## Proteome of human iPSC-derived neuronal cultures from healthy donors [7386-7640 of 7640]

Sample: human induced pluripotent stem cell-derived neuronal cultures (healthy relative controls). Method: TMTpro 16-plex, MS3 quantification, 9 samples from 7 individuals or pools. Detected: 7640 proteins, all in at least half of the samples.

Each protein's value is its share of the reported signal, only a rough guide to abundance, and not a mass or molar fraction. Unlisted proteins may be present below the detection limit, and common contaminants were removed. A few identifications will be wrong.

Rank	Gene name	Description	Abundance (ppm)	Seen in
7386	RAVER2	Ribonucleoprotein PTB-binding 2	2.4	5/9
7387	RGP1	RAB6A-GEF complex partner protein 2	2.4	6/9
7388	SLC22A17	Solute carrier family 22 member 17	2.4	5/9
7389	TMEM121B	Transmembrane protein 121B	2.4	6/9
7390	TNKS	Poly [ADP-ribose] polymerase tankyrase-1	2.4	9/9
7391	PHC3	Polyhomeotic-like protein 3	2.4	7/9
7392	COX11	Cytochrome c oxidase assembly protein COX11, mitochondrial	2.4	7/9
7393	DPH7	Diphthine methyltransferase	2.4	6/9
7394	OSTM1	Osteopetrosis-associated transmembrane protein 1	2.4	7/9
7395	SPATA13	Spermatogenesis-associated protein 13	2.4	5/9
7396	SELENOM	Selenoprotein M	2.4	6/9
7397	RBM23	Probable RNA-binding protein 23	2.3	5/9
7398	RTN4RL2	Reticulon-4 receptor-like 2	2.3	5/9
7399	SPOCK3	Testican-3	2.3	8/9
7400	IFT46	Intraflagellar transport protein 46 homolog	2.3	8/9
7401	S100A11	Protein S100-A11	2.3	6/9
7402	TFAP2B	Transcription factor AP-2-beta	2.3	6/9
7403	TMEM237	Transmembrane protein 237	2.3	5/9
7404	ADGRB1	Adhesion G protein-coupled receptor B1	2.3	6/9
7405	LMX1B	LIM homeobox transcription factor 1-beta	2.3	5/9
7406	HDAC7	Histone deacetylase 7	2.3	6/9
7407	ZNF821	Zinc finger protein 821	2.2	9/9
7408	SLC38A7	Sodium-coupled neutral amino acid transporter 7	2.2	6/9
7409	ZNHIT2	Zinc finger HIT domain-containing protein 2	2.2	6/9
7410	SPINT2	Kunitz-type protease inhibitor 2	2.2	9/9
7411	TMEM164	Transmembrane protein 164	2.2	9/9
7412	MTMR8	Phosphatidylinositol-3,5-bisphosphate 3-phosphatase MTMR8	2.2	6/9
7413	IFRD1	Interferon-related developmental regulator 1	2.2	5/9
7414	TAF11	Transcription initiation factor TFIID subunit 11	2.2	9/9
7415	LBX1	Transcription factor LBX1	2.2	5/9
7416	KMT2E	Inactive histone-lysine N-methyltransferase 2E	2.2	6/9
7417	ZKSCAN4	Zinc finger protein with KRAB and SCAN domains 4	2.2	5/9
7418	SLC25A23	Mitochondrial adenyl nucleotide antiporter SLC25A23	2.2	5/9
7419	DENND4A	C-myc promoter-binding protein	2.2	6/9
7420	PLA2G4A	Cytosolic phospholipase A2	2.2	5/9
7421	DIS3L	DIS3-like exonuclease 1	2.2	6/9
7422	IDS	Iduronate 2-sulfatase	2.2	8/9
7423	HOXB8	Homeobox protein Hox-B8	2.2	6/9
7424	RLIM	E3 ubiquitin-protein ligase RLIM	2.2	9/9
7425	MFAP2	Microfibrillar-associated protein 2	2.2	7/9
7426	NLRP2	NACHT, LRR and PYD domains-containing protein 2	2.2	6/9
7427	RBFOX1	RNA binding protein fox-1 homolog 1	2.1	7/9
7428	RNF11	RING finger protein 11	2.1	6/9
7429	NHS	Actin remodeling regulator NHS	2.1	5/9
7430	ZNF771	Zinc finger protein 771	2.1	5/9
7431	KLHDC3	Kelch domain-containing protein 3	2.1	7/9
7432	KNDC1	Kinase non-catalytic C-lobe domain-containing protein 1	2.1	9/9
7433	DDX28	Probable ATP-dependent RNA helicase DDX28	2.1	6/9
7434	TUFT1	Tuftelin	2.1	5/9
7435	MLLT10	Protein AF-10	2.1	6/9
7436	GTPBP2	GTP-binding protein 2	2.1	5/9
7437	BTBD1	BTB/POZ domain-containing protein 1	2.1	6/9
7438	NKAIN1	Sodium/potassium-transporting ATPase subunit beta-1-interacting protein 1	2	5/9
7439	ARSD	Arylsulfatase D	2	5/9
7440	AP1AR	AP-1 complex-associated regulatory protein	2	5/9
7441	RNF10	E3 ubiquitin-protein ligase RNF10	2	6/9
7442	TLNRD1	Talin rod domain-containing protein 1	2	6/9
7443	EML3	Echinoderm microtubule-associated protein-like 3	2	7/9
7444	MERTK	Tyrosine-protein kinase Mer	2	6/9
7445	MKRN3	E3 ubiquitin-protein ligase makorin-3	2	6/9
7446	YY1AP1	YY1-associated protein 1	2	6/9
7447	JUN	Transcription factor Jun	2	6/9
7448	MAPK4	Mitogen-activated protein kinase 4	2	6/9
7449	CEP170P1	Cep170-like protein	2	6/9
7450	CCSER1	Serine-rich coiled-coil domain-containing protein 1	2	5/9
7451	AJUBA	LIM domain-containing protein ajuba	1.9	9/9
7452	PPP1R35	Protein phosphatase 1 regulatory subunit 35	1.9	6/9
7453	SLC35F1	Solute carrier family 35 member F1	1.9	8/9
7454	NDFIP1	NEDD4 family-interacting protein 1	1.9	6/9
7455	GDNF	Glial cell line-derived neurotrophic factor	1.9	5/9
7456	MSX2	Homeobox protein MSX-2	1.9	5/9
7457	MAML3	Mastermind-like protein 3	1.9	7/9
7458	ONECUT2	One cut domain family member 2	1.9	5/9
7459	CSNK1G2	Casein kinase I isoform gamma-2	1.9	6/9
7460	RCN3	Reticulocalbin-3	1.9	6/9
7461	DENND1A	DENN domain-containing protein 1A	1.9	9/9
7462	FOXJ2	Forkhead box protein J2	1.9	5/9
7463	KLHL1	Kelch-like protein 1	1.9	5/9
7464	CACNG7	Voltage-dependent calcium channel gamma-7 subunit	1.9	6/9
7465	ARAP3	Arf-GAP with Rho-GAP domain, ANK repeat and PH domain-containing protein 3	1.9	9/9
7466	ZNRF2	E3 ubiquitin-protein ligase ZNRF2	1.9	5/9
7467	UBL3	Ubiquitin-like protein 3	1.9	5/9
7468	CCN1	CCN family member 1	1.9	7/9
7469	DMWD	Dystrophia myotonica WD repeat-containing protein	1.8	9/9
7470	EFCC1	EF-hand and coiled-coil domain-containing protein 1	1.8	6/9
7471	ZMAT5	Zinc finger matrin-type protein 5	1.8	6/9
7472	NSD1	Histone-lysine N-methyltransferase, H3 lysine-36 specific	1.8	6/9
7473	FLVCR1	Choline/ethanolamine transporter FLVCR1	1.8	6/9
7474	MGAT5	Alpha-1,6-mannosylglycoprotein 6-beta-N-acetylglucosaminyltransferase A	1.8	5/9
7475	PSRC1	Proline/serine-rich coiled-coil protein 1	1.8	5/9
7476	XKR7	XK-related protein 7	1.8	9/9
7477	ZNF12	Zinc finger protein 12	1.8	5/9
7478	ONECUT1	Hepatocyte nuclear factor 6	1.8	6/9
7479	TRPM4	Transient receptor potential cation channel subfamily M member 4	1.8	7/9
7480	SVOP	Synaptic vesicle 2-related protein	1.8	9/9
7481	CDK11A	Cyclin-dependent kinase 11A	1.8	5/9
7482	ARMC7	Armadillo repeat-containing protein 7	1.8	6/9
7483	ZNF606	Zinc finger protein 606	1.8	5/9
7484	ZNF35	Zinc finger protein 35	1.8	6/9
7485	ZMAT4	Zinc finger matrin-type protein 4	1.8	7/9
7486	PCDHA9	Protocadherin alpha-9	1.7	7/9
7487	GSTM4	Glutathione S-transferase Mu 4	1.7	7/9
7488	STX10	Syntaxin-10	1.7	6/9
7489	TBC1D12	TBC1 domain family member 12	1.7	6/9
7490	TCEAL1	Transcription elongation factor A protein-like 1	1.7	5/9
7491	ZNF25	Zinc finger protein 25	1.7	8/9
7492	ADAT2	tRNA-specific adenosine deaminase 2	1.7	5/9
7493	MAF1	Repressor of RNA polymerase III transcription MAF1 homolog	1.7	5/9
7494	TMEM143	Transmembrane protein 143	1.7	5/9
7495	CDK10	Cyclin-dependent kinase 10	1.7	5/9
7496	GAD2	Glutamate decarboxylase 2	1.7	7/9
7497	TNRC6A	Trinucleotide repeat-containing gene 6A protein	1.7	7/9
7498	SERPINE2	Glia-derived nexin	1.7	5/9
7499	PICK1	PRKCA-binding protein	1.7	5/9
7500	SP8	Transcription factor Sp8	1.6	8/9
7501	PRDM8	PR domain zinc finger protein 8	1.6	6/9
7502	CTU2	Cytoplasmic tRNA 2-thiolation protein 2	1.6	9/9
7503	RAB11FIP2	Rab11 family-interacting protein 2	1.6	8/9
7504	GYPC	Glycophorin-C	1.6	5/9
7505	TNS3	Tensin-3	1.6	7/9
7506	RAD1	Cell cycle checkpoint protein RAD1	1.6	6/9
7507	SLC6A1	Sodium- and chloride-dependent GABA transporter 1	1.6	6/9
7508	SHCBP1	SHC SH2 domain-binding protein 1	1.6	6/9
7509	ZC3H11B	Zinc finger CCCH domain-containing protein 11B	1.6	5/9
7510	SPTY2D1	Protein SPT2 homolog	1.6	8/9
7511	DNAJC14	DnaJ homolog subfamily C member 14	1.6	7/9
7512	SNAPC3	snRNA-activating protein complex subunit 3	1.6	6/9
7513	SBK1	Serine/threonine-protein kinase SBK1	1.6	9/9
7514	TRO	Trophinin	1.5	6/9
7515	SPOCK1	Testican-1	1.5	5/9
7516	MYADM	Myeloid-associated differentiation marker	1.5	9/9
7517	TMEM41B	Transmembrane protein 41B	1.5	9/9
7518	UNC13A	Protein unc-13 homolog A	1.5	5/9
7519	CCDC77	Coiled-coil domain-containing protein 77	1.5	5/9
7520	ELL	RNA polymerase II elongation factor ELL	1.5	5/9
7521	WDSUB1	WD repeat, SAM and U-box domain-containing protein 1	1.5	7/9
7522	NAB1	NGFI-A-binding protein 1	1.5	8/9
7523	PLSCR3	Phospholipid scramblase 3	1.5	5/9
7524	GGNBP2	Gametogenetin-binding protein 2	1.5	6/9
7525	DSG2	Desmoglein-2	1.4	7/9
7526	FIGN	Fidgetin	1.4	9/9
7527	RNF13	E3 ubiquitin-protein ligase RNF13	1.4	9/9
7528	HAPSTR1	HUWE1-associated protein modifying stress responses 1	1.4	8/9
7529	INSR	Insulin receptor	1.4	5/9
7530	DPP6	A-type potassium channel modulatory protein DPP6	1.4	5/9
7531	POLR3GL	DNA-directed RNA polymerase III subunit RPC7-like	1.4	9/9
7532	GRK3	G protein-coupled receptor kinase 3	1.4	9/9
7533	DGKQ	Diacylglycerol kinase theta	1.4	9/9
7534	C2orf76	UPF0538 protein C2orf76	1.4	6/9
7535	SLC12A6	Solute carrier family 12 member 6	1.4	6/9
7536	COMTD1	Catechol O-methyltransferase domain-containing protein 1	1.4	5/9
7537	PHYHIP	Phytanoyl-CoA hydroxylase-interacting protein	1.4	5/9
7538	SNX21	Sorting nexin-21	1.3	7/9
7539	TSR3	18S rRNA aminocarboxypropyltransferase	1.3	6/9
7540	MED21	Mediator of RNA polymerase II transcription subunit 21	1.3	9/9
7541	ANK1	Ankyrin-1	1.3	6/9
7542	ERICH1	Glutamate-rich protein 1	1.3	6/9
7543	EZH1	Histone-lysine N-methyltransferase EZH1	1.3	5/9
7544	CLCN4	H(+)/Cl(-) exchange transporter 4	1.3	5/9
7545	ESRRG	Estrogen-related receptor gamma	1.3	8/9
7546	RPS4Y2	Small ribosomal subunit protein eS4, Y isoform 2	1.3	6/9
7547	KLHDC4	Kelch domain-containing protein 4	1.3	5/9
7548	LMO4	LIM domain transcription factor LMO4	1.2	7/9
7549	DNAJC25	DnaJ homolog subfamily C member 25	1.2	5/9
7550	LIN52	Protein lin-52 homolog	1.2	5/9
7551	LOXL3	Lysyl oxidase homolog 3	1.2	9/9
7552	RMDN2	Regulator of microtubule dynamics protein 2	1.2	5/9
7553	SEMA4F	Semaphorin-4F	1.2	5/9
7554	NTN3	Netrin-3	1.2	7/9
7555	TNFAIP8	Tumor necrosis factor alpha-induced protein 8	1.2	5/9
7556	UBE2L5	Ubiquitin-conjugating enzyme E2 L5	1.2	8/9
7557	MINDY2	Ubiquitin carboxyl-terminal hydrolase MINDY-2	1.2	6/9
7558	PPP4R4	Serine/threonine-protein phosphatase 4 regulatory subunit 4	1.2	7/9
7559	KIAA0232	Uncharacterized protein KIAA0232	1.2	5/9
7560	DGKI	Diacylglycerol kinase iota	1.2	5/9
7561	CDCA2	Cell division cycle-associated protein 2	1.2	5/9
7562	CSNK1G3	Casein kinase I isoform gamma-3	1.2	5/9
7563	NAA80	N-alpha-acetyltransferase 80	1.2	5/9
7564	SUPT3H	Transcription initiation protein SPT3 homolog	1.1	6/9
7565	EAPP	E2F-associated phosphoprotein	1.1	5/9
7566	DCUN1D2	DCN1-like protein 2	1.1	6/9
7567	KDM4D	Lysine-specific demethylase 4D	1.1	6/9
7568	CACNA1H	Voltage-dependent T-type calcium channel subunit alpha-1H	1.1	5/9
7569	NYAP1	Neuronal tyrosine-phosphorylated phosphoinositide-3-kinase adapter 1	1.1	6/9
7570	SMYD4	Protein-lysine N-methyltransferase SMYD4	1.1	5/9
7571	C7orf25	UPF0415 protein C7orf25	1.1	5/9
7572	TRIM41	E3 ubiquitin-protein ligase TRIM41	1.1	9/9
7573	SNAPC4	snRNA-activating protein complex subunit 4	1.1	6/9
7574	LRATD2	Protein LRATD2	1.1	7/9
7575	GRIK1	Glutamate receptor ionotropic, kainate 1	1.1	5/9
7576	ALKBH2	DNA oxidative demethylase ALKBH2	1	5/9
7577	CHSY1	Chondroitin sulfate synthase 1	1	6/9
7578	ZNF347	Zinc finger protein 347	1	5/9
7579	PTS	6-pyruvoyl tetrahydrobiopterin synthase	1	5/9
7580	PIK3CB	Phosphatidylinositol 4,5-bisphosphate 3-kinase catalytic subunit beta isoform	1	8/9
7581	ZNF100	Zinc finger protein 100	1	6/9
7582	C19orf12	Protein C19orf12	0.99	7/9
7583	SPATA20	Spermatogenesis-associated protein 20	0.98	5/9
7584	ISLR2	Immunoglobulin superfamily containing leucine-rich repeat protein 2	0.97	7/9
7585	ADGRV1	Adhesion G-protein coupled receptor V1	0.96	6/9
7586	RCBTB1	RCC1 and BTB domain-containing protein 1	0.96	5/9
7587	AP5S1	AP-5 complex subunit sigma-1	0.95	5/9
7588	PLEKHF2	Pleckstrin homology domain-containing family F member 2	0.95	5/9
7589	PANK3	Pantothenate kinase 3	0.94	6/9
7590	CRYGD	Gamma-crystallin D	0.94	5/9
7591	RALGPS1	Ras-specific guanine nucleotide-releasing factor RalGPS1	0.92	5/9
7592	HOXB5	Homeobox protein Hox-B5	0.92	6/9
7593	TMEM161A	Transmembrane protein 161A	0.92	5/9
7594	PID1	PTB-containing, cubilin and LRP1-interacting protein	0.91	6/9
7595	SGSM3	Small G protein signaling modulator 3	0.91	6/9
7596	CYGB	Cytoglobin	0.91	7/9
7597	GNAL	Guanine nucleotide-binding protein G(olf) subunit alpha	0.9	8/9
7598	PRKACG	cAMP-dependent protein kinase catalytic subunit gamma	0.9	6/9
7599	ATG4C	Cysteine protease ATG4C	0.88	6/9
7600	EFNB2	Ephrin-B2	0.86	6/9
7601	PCTP	Phosphatidylcholine transfer protein	0.85	5/9
7602	PHOX2A	Paired mesoderm homeobox protein 2A	0.84	5/9
7603	PEX26	Peroxisome assembly protein 26	0.83	6/9
7604	KLHL12	Kelch-like protein 12	0.83	6/9
7605	ITPKB	Inositol-trisphosphate 3-kinase B	0.83	6/9
7606	ARHGEF16	Rho guanine nucleotide exchange factor 16	0.82	6/9
7607	NUDT19	Acyl-coenzyme A diphosphatase NUDT19	0.82	5/9
7608	RPL22L1	Ribosomal protein eL22-like	0.81	6/9
7609	HGSNAT	Heparan-alpha-glucosaminide N-acetyltransferase	0.79	5/9
7610	TWNK	Twinkle mtDNA helicase	0.78	5/9
7611	SAYSD1	SAYSvFN domain-containing protein 1	0.78	5/9
7612	DGKE	Diacylglycerol kinase epsilon	0.77	5/9
7613	OGFOD3	2-oxoglutarate and iron-dependent oxygenase domain-containing protein 3	0.75	5/9
7614	DEF8	Differentially expressed in FDCP 8 homolog	0.75	5/9
7615	ASF1B	Histone chaperone ASF1B	0.73	6/9
7616	KLHDC8B	Kelch domain-containing protein 8B	0.73	6/9
7617	LGR4	Leucine-rich repeat-containing G-protein coupled receptor 4	0.7	5/9
7618	KLF13	Krueppel-like factor 13	0.7	5/9
7619	CPTP	Ceramide-1-phosphate transfer protein	0.69	5/9
7620	FBXW5	F-box/WD repeat-containing protein 5	0.69	5/9
7621	ST8SIA1	Alpha-N-acetylneuraminide alpha-2,8-sialyltransferase	0.68	5/9
7622	PIGB	GPI alpha-1,2-mannosyltransferase 3	0.68	5/9
7623	ADCY9	Adenylate cyclase type 9	0.68	5/9
7624	CDC42EP3	Cdc42 effector protein 3	0.66	5/9
7625	NPR2	Atrial natriuretic peptide receptor 2	0.65	5/9
7626	PTPRO	Receptor-type tyrosine-protein phosphatase O	0.64	5/9
7627	ALG14	UDP-N-acetylglucosamine transferase subunit ALG14	0.64	5/9
7628	ZDHHC18	Palmitoyltransferase ZDHHC18	0.64	5/9
7629	PAPSS2	Bifunctional 3'-phosphoadenosine 5'-phosphosulfate synthase 2	0.62	5/9
7630	LTBP4	Latent-transforming growth factor beta-binding protein 4	0.6	5/9
7631	LYRM1	LYR motif-containing protein 1	0.59	5/9
7632	TRPC4AP	Short transient receptor potential channel 4-associated protein	0.57	5/9
7633	DRAXIN	Draxin	0.55	5/9
7634	MEIS3	Homeobox protein Meis3	0.51	5/9
7635	HBP1	HMG box-containing protein 1	0.51	5/9
7636	SYT13	Synaptotagmin-13	0.45	5/9
7637	RPS6KA4	Ribosomal protein S6 kinase alpha-4	0.42	5/9
7638	OTUD5	OTU domain-containing protein 5	0.4	5/9
7639	TRMU	Mitochondrial tRNA-specific 2-thiouridylase 1	0.37	5/9
7640	MTERF4	Transcription termination factor 4, mitochondrial	0.34	5/9